# yaaA – DNA-binding and peroxide stress resistance protein YaaA in Escherichia coli [P0A8I3]

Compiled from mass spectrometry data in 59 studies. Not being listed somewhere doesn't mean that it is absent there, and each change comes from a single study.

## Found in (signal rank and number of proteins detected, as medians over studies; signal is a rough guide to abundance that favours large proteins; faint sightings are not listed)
  cultured cells (Escherichia coli with Escherichia virus T7) | rank 790 of 2700 (1 study)
  cultured cells | rank 890 of 1900 (49 studies, middle half 750 to 990)
  cultured cells (Escherichia coli with Piromyces finnis) | rank 870 of 1600 (1 study)
  biofilm | rank 1100 of 2100 (2 studies)
  cultured cells (Escherichia coli with Escherichia phage hildybeyeler) | rank 1600 of 2400 (1 study)

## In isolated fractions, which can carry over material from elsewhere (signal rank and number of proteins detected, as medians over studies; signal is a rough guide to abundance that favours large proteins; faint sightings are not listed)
  cultured cells, soluble fraction | rank 580 of 2100 (1 study)

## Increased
  Escherichia coli W3110 Δrha cells carrying a rhamnose-inducible expression vector, grown in LB; periplasmic hGH production (DsbA signal peptide) vs empty vector: 1.9× (n=3)
  Escherichia coli W3110 Δrha cells carrying a rhamnose-inducible expression vector, grown in LB; periplasmic hGH production (Hbp signal peptide) vs empty vector: 1.7× (n=3)
  Escherichia coli W3110 Δrha cells carrying a rhamnose-inducible expression vector, grown in LB; periplasmic hGH production (OmpA signal peptide) vs empty vector: 1.9× (n=3)
  Escherichia coli W3110 Δrha cells carrying a rhamnose-inducible expression vector, grown in LB; periplasmic hGH production (PhoA signal peptide) vs empty vector: 2.5× (n=3)
  Escherichia coli K-12 MG1655 cells grown in MOPS glucose minimal medium; aerobic vs anaerobic growth, wild type: 1.6× (n=3)
  Escherichia coli K-12 cells growing in LB; 90 min outgrowth vs stationary phase (0 min): 1.6× (n=2)
  Escherichia coli K-12 DH5α cells grown in M9LB medium; exponential phase vs lag phase: 1.4× (n=3)
  OOPS interphase (protein-RNA adducts) from UV-cross-linked Escherichia coli K-12 DH5α cells grown in M9LB medium; exponential phase vs lag phase: 1.4× (n=3)
  Escherichia coli ATCC 25922 grown to early stationary phase in Mueller-Hinton broth; nitroxoline-resistant mutant M7 vs wild type: 1.8× (n=4)

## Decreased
  Escherichia coli K-12 MG1655 cells grown in Gutnick minimal medium and nitrogen-starved for 24 h; sdsR deletion vs wild type: 2.6× (n=3)
  Escherichia coli ATCC 25922 grown to early stationary phase in Mueller-Hinton broth; nitroxoline-resistant mutant M10 vs wild type: 1.5× (n=4)
  Escherichia coli BW25113 cells grown anaerobically in LB with nitrate; tusA deletion vs wild type: 1.5× (n=3)
  Escherichia coli BW25113 cells grown anaerobically in LB with nitrate; mnmA deletion vs wild type: 1.6× (n=3)
  engineered formatotrophic Escherichia coli K4 strains; K4M* strain vs K4e parental strain: quantified only in K4e parent (n=3)
  soluble fraction of E. coli delta metC cells grown in minimal medium to stationary phase; Resc4 expression vs natural metC expression: 1.5× (n=3)

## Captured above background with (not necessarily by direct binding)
  anti-FLAG pull-downs from Escherichia coli K12 lysate with TEV elution; RpoB-SPA pull-down vs untagged K12 mock pull-down: quantified only in RpoB bait (n=3, technical repeats)
  probe-labelled proteins enriched from live Escherichia coli K12 ΔpdxJ cells; PL10 probe enrichment vs DMSO: 2.8× (n=3)
  anti-FLAG pull-downs from formaldehyde-crosslinked Escherichia coli MG1655 cultures; RpoC-3xFLAG pull-down vs no-FLAG control pull-down: 3.8× (n=3)